**Proteome of human HT-1080 fibrosarcoma cells overexpressing miR-940 versus a control pre-miR (rows 1–224 of 896)**

MicroRNAs are short non-coding RNAs that lower protein output from target mRNAs. miR-940 was identified in a CRISPR knockout screen as a negative regulator of ferroptosis, the iron-dependent death caused by peroxidation of polyunsaturated membrane lipids. HT-1080 fibrosarcoma cells were transfected with a pre-miR-940 precursor mimic or a negative-control pre-miR and lysed whole 48 hours later. ACSL4, which activates polyunsaturated fatty acids for incorporation into phospholipids, and GPX4, which detoxifies lipid peroxides, are key ferroptosis regulators.

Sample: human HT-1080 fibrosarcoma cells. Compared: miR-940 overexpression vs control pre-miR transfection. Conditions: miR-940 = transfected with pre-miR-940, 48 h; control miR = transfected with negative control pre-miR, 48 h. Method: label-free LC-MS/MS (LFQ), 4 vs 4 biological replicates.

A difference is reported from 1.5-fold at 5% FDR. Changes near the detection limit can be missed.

Of 3845 proteins tested, 358 were higher and 538 lower in “miR-940” than in “control miR”.

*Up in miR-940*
Prolow-density lipoprotein receptor-related protein 1 (LRP1) [Q07954]: 15x, 4/4 agree; Supervillin (SVIL) [O95425]: 9.5x, 4/4 agree; Glutamine--fructose-6-phosphate aminotransferase [isomerizing] 2 (GFPT2) [O94808]: 7.9x, 4/4 agree; Ras-related protein Rab-27B (RAB27B) [O00194]: 6.8x, 4/4 agree; Growth/differentiation factor 15 (GDF15) [Q99988]: 5x, 4/4 agree; Inactive hydroxysteroid dehydrogenase-like protein 1 (HSDL1) [Q3SXM5]: 4.8x, 4/4 agree; Urea transporter 1 (SLC14A1) [Q13336]: 4.3x, 4/4 agree; Drebrin (DBN1) [Q16643]: 4.1x, 4/4 agree; Zinc finger CCHC domain-containing protein 3 (ZCCHC3) [Q9NUD5]: 4x, 4/4 agree; Polypyrimidine tract-binding protein 2 (PTBP2) [Q9UKA9]: 3.8x, 4/4 agree; Hydroxymethylglutaryl-CoA lyase, mitochondrial (HMGCL) [P35914]: 3.7x, 4/4 agree; Epidermal growth factor receptor kinase substrate 8-like protein 2 (EPS8L2) [Q9H6S3]: 3.6x, 4/4 agree; ATP-dependent RNA helicase DDX3Y (DDX3Y) [O15523]: 3.6x, 4/4 agree; High mobility group protein HMGI-C (HMGA2) [P52926]: 3.6x, 4/4 agree.
NADPH:adrenodoxin oxidoreductase, mitochondrial (FDXR) [P22570]: 3.3x, 4/4 agree; Probable E3 ubiquitin-protein ligase IRF2BPL (IRF2BPL) [Q9H1B7]: 3.2x, 4/4 agree; Solute carrier family 2, facilitated glucose transporter member 3 (SLC2A3/SLC2A14) [P11169]: 3.2x, 4/4 agree; Solute carrier family 35 member G2 (SLC35G2) [Q8TBE7]: 3.1x, 4/4 agree; C-type mannose receptor 2 (MRC2) [Q9UBG0]: 3.1x, 4/4 agree; Quinone oxidoreductase PIG3 (TP53I3) [Q53FA7]: 3x, 4/4 agree; Guanine nucleotide-binding protein subunit alpha-13 (GNA13) [Q14344]: 2.9x, 4/4 agree; PRA1 family protein 2 (PRAF2) [O60831]: 2.8x, 4/4 agree; Patatin-like phospholipase domain-containing protein 6 (PNPLA6) [Q8IY17]: 2.8x, 4/4 agree; ER degradation-enhancing alpha-mannosidase-like protein 3 (EDEM3) [Q9BZQ6]: 2.8x, 4/4 agree; Sodium-dependent phosphate transporter 1 (SLC20A1) [Q8WUM9]: 2.8x, 4/4 agree; Ubiquitin-conjugating enzyme E2 variant 1 (UBE2V1) [Q13404]: 2.8x, 4/4 agree; B-cell receptor-associated protein 29 (BCAP29) [Q9UHQ4]: 2.8x, 4/4 agree; Pre-B-cell leukemia transcription factor-interacting protein 1 (PBXIP1) [Q96AQ6]: 2.7x, 4/4 agree.
Solute carrier family 12 member 4 (SLC12A4) [Q9UP95]: 2.7x, 4/4 agree; RAB7A-interacting MON1-CCZ1 complex subunit 1 (RIMOC1) [A6NDU8]: 2.7x, 4/4 agree; Rab GDP dissociation inhibitor alpha (GDI1) [P31150]: 2.6x, 4/4 agree; Tumor necrosis factor receptor superfamily member 10B (TNFRSF10B) [O14763]: 2.6x, 4/4 agree; Charged multivesicular body protein 2a (CHMP2A) [O43633]: 2.6x, 4/4 agree; CCAAT/enhancer-binding protein beta (CEBPB) [P17676]: 2.6x, 4/4 agree; Formin-like protein 2 (FMNL2) [Q96PY5]: 2.5x, 4/4 agree; Cadherin-13 (CDH13) [P55290]: 2.5x, 4/4 agree; Stanniocalcin-1 (STC1) [P52823]: 2.5x, 4/4 agree; Diacylglycerol kinase alpha (DGKA) [P23743]: 2.5x, 4/4 agree; Fumarylacetoacetase (FAH) [P16930]: 2.5x, 4/4 agree; Gamma-enolase (ENO2) [P09104]: 2.4x, 4/4 agree; Endothelin-converting enzyme 1 (ECE1) [P42892]: 2.4x, 4/4 agree; Aspartyl/asparaginyl beta-hydroxylase (ASPH) [Q12797]: 2.4x, 4/4 agree.
Laminin subunit beta-1 (LAMB1) [P07942]: 2.4x, 4/4 agree; Programmed cell death protein 4 (PDCD4) [Q53EL6]: 2.4x, 4/4 agree; Ribonucleoside-diphosphate reductase subunit M2 B (RRM2B) [Q7LG56]: 2.4x, 4/4 agree; TBC1 domain family member 17 (TBC1D17) [Q9HA65]: 2.4x, 4/4 agree; Gamma-soluble NSF attachment protein (NAPG) [Q99747]: 2.4x, 4/4 agree; Intermediate conductance calcium-activated potassium channel protein 4 (KCNN4) [O15554]: 2.3x, 4/4 agree; Collagen alpha-1(VI) chain (COL6A1) [P12109]: 2.3x, 4/4 agree; Phosphomannomutase 2 (PMM2) [O15305]: 2.3x, 4/4 agree; DNA repair protein complementing XP-C cells (XPC) [Q01831]: 2.3x, 4/4 agree; Tumor necrosis factor receptor superfamily member 6 (FAS) [P25445]: 2.3x, 4/4 agree; Putative hydrolase DDAH2 (DDAH2) [O95865]: 2.3x, 4/4 agree; Coronin-1B (CORO1B) [Q9BR76]: 2.3x, 4/4 agree; Carboxymethylenebutenolidase homolog (CMBL) [Q96DG6]: 2.3x, 4/4 agree; Plasminogen activator inhibitor 1 (SERPINE1) [P05121]: 2.3x, 4/4 agree.
Gelsolin (GSN) [P06396]: 2.3x, 4/4 agree; Gasdermin-E (GSDME) [O60443]: 2.3x, 4/4 agree; Lysosomal acid phosphatase (ACP2) [P11117]: 2.2x, 4/4 agree; Transmembrane protein 65 (TMEM65) [Q6PI78]: 2.2x, 4/4 agree; Cytoplasmic polyadenylation element-binding protein 2 (CPEB2/CPEB3/CPEB4) [Q7Z5Q1]: 2.2x, 3/3 agree; Insulin-like growth factor-binding protein 7 (IGFBP7) [Q16270]: 2.2x, 4/4 agree; Protein DPCD (DPCD) [Q9BVM2]: 2.2x, 4/4 agree; Septin-8 (SEPTIN8) [Q92599]: 2.2x, 4/4 agree; Adenylyl cyclase-associated protein 2 (CAP2) [P40123]: 2.2x, 4/4 agree; Gamma-adducin (ADD3) [Q9UEY8]: 2.2x, 4/4 agree; Integrin alpha-2 (ITGA2) [P17301]: 2.2x, 4/4 agree; Carnitine O-palmitoyltransferase 2, mitochondrial (CPT2) [P23786]: 2.2x, 4/4 agree; Fructose-2,6-bisphosphatase TIGAR (TIGAR) [Q9NQ88]: 2.2x, 4/4 agree; Insulin-like growth factor 2 mRNA-binding protein 3 (IGF2BP3) [O00425]: 2.1x, 4/4 agree.
GTPase NRas (NRAS) [P01111]: 2.1x, 4/4 agree; Polypeptide N-acetylgalactosaminyltransferase 4 (GALNT4) [Q8N4A0]: 2.1x, 4/4 agree; Annexin A4 (ANXA4) [P09525]: 2.1x, 4/4 agree; Peptidyl-prolyl cis-trans isomerase F, mitochondrial (PPIF) [P30405]: 2.1x, 4/4 agree; Polypyrimidine tract-binding protein 3 (PTBP3) [O95758]: 2.1x, 4/4 agree; Serine beta-lactamase-like protein LACTB, mitochondrial (LACTB) [P83111]: 2.1x, 4/4 agree; Glutathione peroxidase 1 (GPX1) [P07203]: 2.1x, 4/4 agree; Syntaxin-binding protein 1 (STXBP1) [P61764]: 2.1x, 4/4 agree; Urokinase plasminogen activator surface receptor (PLAUR) [Q03405]: 2.1x, 4/4 agree; Transmembrane protein 87B (TMEM87B) [Q96K49]: 2.1x, 4/4 agree; 5'-AMP-activated protein kinase subunit beta-1 (PRKAB1) [Q9Y478]: 2.1x, 4/4 agree; Proton-coupled zinc antiporter SLC30A1 (SLC30A1) [Q9Y6M5]: 2.1x, 4/4 agree; Glypican-1 (GPC1) [P35052]: 2.1x, 2/2 agree; Prolyl 4-hydroxylase subunit alpha-1 (P4HA1) [P13674]: 2.1x, 4/4 agree.
Protein ITPRID2 (ITPRID2) [P28290]: 2.1x, 4/4 agree; Prolyl 4-hydroxylase subunit alpha-2 (P4HA2) [O15460]: 2.1x, 4/4 agree; Lysosomal alpha-glucosidase (GAA) [P10253]: 2.1x, 4/4 agree; Neurabin-2 (PPP1R9B) [Q96SB3]: 2.1x, 4/4 agree; 45 kDa calcium-binding protein (SDF4) [Q9BRK5]: 2.1x, 4/4 agree; Protein tweety homolog 3 (TTYH3) [Q9C0H2]: 2.1x, 4/4 agree.

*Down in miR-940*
Cyclin-dependent kinase 6 (CDK6) [Q00534]: 33x, 3/3 agree; Tyrosine-protein kinase receptor UFO (AXL) [P30530]: 27x, 3/3 agree; Thymidylate synthase (TYMS) [P04818]: 21x, 2/2 agree; NudC domain-containing protein 3 (NUDCD3) [Q8IVD9]: 15x, 2/2 agree; eEF1A lysine and N-terminal methyltransferase (METTL13) [Q8N6R0]: 14x, 4/4 agree; E3 ubiquitin-protein ligase UHRF1 (UHRF1) [Q96T88]: 14x, 4/4 agree; Kinesin-like protein KIF11 (KIF11) [P52732]: 13x, 4/4 agree; Targeting protein for Xklp2 (TPX2) [Q9ULW0]: 13x, 3/3 agree; U6 snRNA-associated Sm-like protein LSm2 (LSM2) [Q9Y333]: 11x, 4/4 agree; Cancer-related nucleoside-triphosphatase (NTPCR) [Q9BSD7]: 11x, 3/3 agree; Rac GTPase-activating protein 1 (RACGAP1) [Q9H0H5]: 9x, 4/4 agree; Nuclear pore complex protein Nup153 (NUP153) [P49790]: 8.8x, 4/4 agree; cAMP-dependent protein kinase type I-alpha regulatory subunit (PRKAR1A) [P10644]: 8.3x, 4/4 agree; E3 ubiquitin-protein ligase ZNF598 (ZNF598) [Q86UK7]: 7.9x, 4/4 agree; Carboxypeptidase A4 (CPA4) [Q9UI42]: 7.6x, 4/4 agree; Tyrosine-protein kinase BAZ1B (BAZ1B) [Q9UIG0]: 7x, 4/4 agree; Retinoblastoma-associated protein (RB1) [P06400]: 6.5x, 4/4 agree; Ubiquitin-like protein 4A (UBL4A) [P11441]: 6.5x, 4/4 agree; SPARC (SPARC) [P09486]: 6.4x, 4/4 agree; Desmoglein-2 (DSG2) [Q14126]: 6.3x, 4/4 agree; Midasin (MDN1) [Q9NU22]: 6.1x, 4/4 agree; RelA-associated inhibitor (PPP1R13L) [Q8WUF5]: 5.6x, 3/3 agree.
Transcriptional repressor p66-alpha (GATAD2A) [Q86YP4]: 5.4x, 4/4 agree; Sorting nexin-17 (SNX17) [Q15036]: 5.4x, 2/2 agree; Long-chain-fatty-acid--CoA ligase 4 (ACSL4) [O60488]: 5.3x, 4/4 agree; Transcription elongation factor SPT6 (SUPT6H) [Q7KZ85]: 5.2x, 4/4 agree; DNA primase small subunit (PRIM1) [P49642]: 5.2x, 4/4 agree; Ubiquitin-associated protein 2 (UBAP2) [Q5T6F2]: 5.1x, 4/4 agree; Serine/threonine-protein phosphatase PP1-gamma catalytic subunit (PPP1CC) [P36873]: 4.9x, 4/4 agree; DNA primase large subunit (PRIM2) [P49643]: 4.8x, 3/3 agree; RAC-beta serine/threonine-protein kinase (AKT2) [P31751]: 4.8x, 2/2 agree; DNA topoisomerase 2-alpha (TOP2A) [P11388]: 4.7x, 4/4 agree; Ras GTPase-activating-like protein IQGAP3 (IQGAP3) [Q86VI3]: 4.6x, 4/4 agree; Serine/threonine-protein kinase PAK 4 (PAK4) [O96013]: 4.3x, 4/4 agree; Proliferation marker protein Ki-67 (MKI67) [P46013]: 4.3x, 4/4 agree; ADP-ribosylation factor 5 (ARF5) [P84085]: 4.2x, 4/4 agree; Equilibrative nucleoside transporter 1 (SLC29A1) [Q99808]: 4.2x, 3/3 agree; Pyridoxine-5'-phosphate oxidase (PNPO) [Q9NVS9]: 4.1x, 4/4 agree; RNA helicase aquarius (AQR) [O60306]: 4x, 4/4 agree; Kinesin-like protein KIF2C (KIF2C) [Q99661]: 4x, 4/4 agree; Dihydropteridine reductase (QDPR) [P09417]: 4x, 4/4 agree; Rho GTPase-activating protein 1 (ARHGAP1) [Q07960]: 4x, 4/4 agree; Serine/threonine-protein kinase 26 (STK26) [Q9P289]: 3.9x, 4/4 agree; Poly(A)-specific ribonuclease PARN (PARN) [O95453]: 3.8x, 4/4 agree.
Endophilin-B2 (SH3GLB2) [Q9NR46]: 3.8x, 3/3 agree; Probable RNA-binding protein EIF1AD (EIF1AD) [Q8N9N8]: 3.7x, 2/2 agree; Vesicle-associated membrane protein 7 (VAMP7) [P51809]: 3.7x, 4/4 agree; SHC SH2 domain-binding protein 1 (SHCBP1) [Q8NEM2]: 3.6x, 2/2 agree; RNA-binding protein 3 (RBM3) [P98179]: 3.6x, 4/4 agree; Pseudouridylate synthase 7 homolog (PUS7) [Q96PZ0]: 3.6x, 4/4 agree; Synaptosomal-associated protein 23 (SNAP23) [O00161]: 3.6x, 2/2 agree; DNA-directed RNA polymerase I subunit RPA1 (POLR1A) [O95602]: 3.6x, 4/4 agree; Metallothionein-1X (MT1X/MT2A/MT1G/…) [P80297]: 3.6x, 2/2 agree; mRNA decay activator protein ZFP36L1 (ZFP36L1) [Q07352]: 3.6x, 2/2 agree; Anillin (ANLN) [Q9NQW6]: 3.6x, 3/3 agree; Sister chromatid cohesion protein PDS5 homolog A (PDS5A) [Q29RF7]: 3.5x, 4/4 agree; U6 snRNA-associated Sm-like protein LSm1 (LSM1) [O15116]: 3.5x, 3/3 agree; Ribose-5-phosphate isomerase (RPIA) [P49247]: 3.5x, 4/4 agree; Protein SDA1 homolog (SDAD1) [Q9NVU7]: 3.5x, 4/4 agree; Phosphatidylinositol 4-phosphate 5-kinase type-1 alpha (PIP5K1A) [Q99755]: 3.5x, 3/3 agree; ATP-binding cassette sub-family F member 2 (ABCF2) [Q9UG63]: 3.5x, 4/4 agree; Pre-mRNA-splicing factor SYF1 (XAB2) [Q9HCS7]: 3.4x, 4/4 agree; Nucleolar protein 10 (NOL10) [Q9BSC4]: 3.4x, 4/4 agree; Nucleolar pre-ribosomal-associated protein 1 (URB1) [O60287]: 3.3x, 4/4 agree; Tripartite motif-containing protein 5 (TRIM5) [Q9C035]: 3.2x, 2/2 agree; Nucleolar RNA helicase 2 (DDX21) [Q9NR30]: 3.2x, 4/4 agree.
Nuclear receptor corepressor 2 (NCOR2) [Q9Y618]: 3.2x, 4/4 agree; Alpha-ketoglutarate-dependent dioxygenase FTO (FTO) [Q9C0B1]: 3.1x, 4/4 agree; Ubiquitin-conjugating enzyme E2 T (UBE2T) [Q9NPD8]: 3.1x, 2/2 agree; GTPase Era, mitochondrial (ERAL1) [O75616]: 3x, 4/4 agree; Acireductone dioxygenase (ADI1) [Q9BV57]: 3x, 4/4 agree; Peflin (PEF1) [Q9UBV8]: 3x, 4/4 agree; Interferon-related developmental regulator 2 (IFRD2) [Q12894]: 3x, 3/3 agree; Kinesin-like protein KIF23 (KIF23) [Q02241]: 3x, 4/4 agree; E3 ubiquitin-protein ligase RNF114 (RNF114) [Q9Y508]: 3x, 4/4 agree; Eukaryotic translation initiation factor 5A-1 (EIF5A/EIF5AL1) [P63241]: 2.9x, 4/4 agree; dCTP pyrophosphatase 1 (DCTPP1) [Q9H773]: 2.9x, 2/2 agree; Golgi SNAP receptor complex member 1 (GOSR1) [O95249]: 2.9x, 4/4 agree; Crk-like protein (CRKL) [P46109]: 2.9x, 4/4 agree; Ubiquitin-conjugating enzyme E2 S (UBE2S) [Q16763]: 2.9x, 4/4 agree; Thrombospondin-1 (THBS1) [P07996]: 2.8x, 4/4 agree; Astrocytic phosphoprotein PEA-15 (PEA15) [Q15121]: 2.8x, 2/2 agree; U6 snRNA-associated Sm-like protein LSm4 (LSM4) [Q9Y4Z0]: 2.8x, 4/4 agree; Sialidase-1 (NEU1) [Q99519]: 2.8x, 4/4 agree; Putative E3 ubiquitin-protein ligase UBR7 (UBR7) [Q8N806]: 2.8x, 4/4 agree; Ribosome biogenesis protein SLX9 homolog (SLX9) [Q9NSI2]: 2.8x, 4/4 agree; Charged multivesicular body protein 7 (CHMP7) [Q8WUX9]: 2.8x, 4/4 agree; Prolyl 3-hydroxylase OGFOD1 (OGFOD1) [Q8N543]: 2.8x, 4/4 agree.
Elongin-A (ELOA) [Q14241]: 2.8x, 4/4 agree; DNA excision repair protein ERCC-6-like (ERCC6L) [Q2NKX8]: 2.8x, 4/4 agree; Hepatoma-derived growth factor-related protein 2 (HDGFL2) [Q7Z4V5]: 2.8x, 4/4 agree.

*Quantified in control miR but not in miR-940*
RNA-binding motif, single-stranded-interacting protein 2 (RBMS2) [Q15434]: 4/4 replicates; Ribonucleoside-diphosphate reductase subunit M2 (RRM2) [P31350]: 4/4 replicates; Ubiquitin-conjugating enzyme E2 C (UBE2C) [O00762]: 4/4 replicates; Pyrroline-5-carboxylate reductase 2 (PYCR2) [Q96C36]: 4/4 replicates; Merlin (NF2) [P35240]: 4/4 replicates; DNA polymerase epsilon subunit 3 (POLE3) [Q9NRF9]: 4/4 replicates; Smoothelin (SMTN) [P53814]: 4/4 replicates; Ribonucleoprotein PTB-binding 1 (RAVER1) [Q8IY67]: 4/4 replicates; Cell division cycle protein 20 homolog (CDC20) [Q12834]: 4/4 replicates; 3'-5' exoribonuclease 1 (ERI1) [Q8IV48]: 4/4 replicates.
Thymidine kinase, cytosolic (TK1) [P04183]: 4/4 replicates; Coiled-coil domain-containing protein 50 (CCDC50) [Q8IVM0]: 4/4 replicates; Transforming acidic coiled-coil-containing protein 3 (TACC3) [Q9Y6A5]: 4/4 replicates; Cdc42 effector protein 2 (CDC42EP2) [O14613]: 4/4 replicates; Pyrroline-5-carboxylate reductase 1, mitochondrial (PYCR1) [P32322]: 4/4 replicates; Histone-lysine N-methyltransferase NSD2 (NSD2) [O96028]: 4/4 replicates; Chromatin accessibility complex protein 1 (CHRAC1) [Q9NRG0]: 4/4 replicates; Coronin-7 (CORO7) [P57737]: 4/4 replicates; DNA mismatch repair protein Mlh1 (MLH1) [P40692]: 4/4 replicates; Ubiquitin carboxyl-terminal hydrolase 13 (USP13) [Q92995]: 4/4 replicates.
DNA polymerase alpha subunit B (POLA2) [Q14181]: 4/4 replicates; Pantothenate kinase 3 (PANK3/PANK2) [Q9H999]: 4/4 replicates; E3 ubiquitin-protein ligase XIAP (XIAP) [P98170]: 4/4 replicates; Aurora kinase B (AURKB) [Q96GD4]: 4/4 replicates; Coiled-coil domain-containing protein 137 (CCDC137) [Q6PK04]: 4/4 replicates; Chromatin assembly factor 1 subunit B (CHAF1B) [Q13112]: 4/4 replicates; UbiA prenyltransferase domain-containing protein 1 (UBIAD1) [Q9Y5Z9]: 4/4 replicates; Lymphoid-specific helicase (HELLS) [Q9NRZ9]: 4/4 replicates; Junctional adhesion molecule C (JAM3) [Q9BX67]: 4/4 replicates; ATP synthase peripheral stalk subunit F6, mitochondrial (ATP5PF) [P18859]: 4/4 replicates.
Melanoma-associated antigen 6 (MAGEA6) [P43360]: 4/4 replicates; Chromatin assembly factor 1 subunit A (CHAF1A) [Q13111]: 4/4 replicates; Protein phosphatase EYA3 (EYA3) [Q99504]: 4/4 replicates; General transcription factor IIH subunit 2-like protein (GTF2H2C/GTF2H2) [Q6P1K8]: 4/4 replicates; Ubiquitin domain-containing protein 1 (UBTD1/UBTD2) [Q9HAC8]: 4/4 replicates; Xaa-Arg dipeptidase (PM20D2) [Q8IYS1]: 4/4 replicates; Neuron navigator 1 (NAV1) [Q8NEY1]: 4/4 replicates; Condensin-2 complex subunit G2 (NCAPG2) [Q86XI2]: 4/4 replicates; Nuclear envelope pore membrane protein POM 121C (POM121C/POM121) [A8CG34]: 4/4 replicates; Neurogenic locus notch homolog protein 2 (NOTCH2) [Q04721]: 4/4 replicates.
Menin (MEN1) [O00255]: 4/4 replicates; Multiple myeloma tumor-associated protein 2 (MMTAG2) [Q9BU76]: 4/4 replicates; ADP-ribose pyrophosphatase, mitochondrial (NUDT9) [Q9BW91]: 4/4 replicates.

Many proliferation and DNA-replication proteins fall in miR-940 cells, including CDK6, TYMS, UHRF1, KIF11, TPX2 and RB1. RRM2, TK1, CDC20 and AURKB were detected only in control cells. Stress-responsive GDF15 and TP53I3 rise, and the pro-ferroptotic enzyme ACSL4 drops about five-fold. Some of these changes may be indirect consequences of altered proliferation rather than direct targeting by miR-940.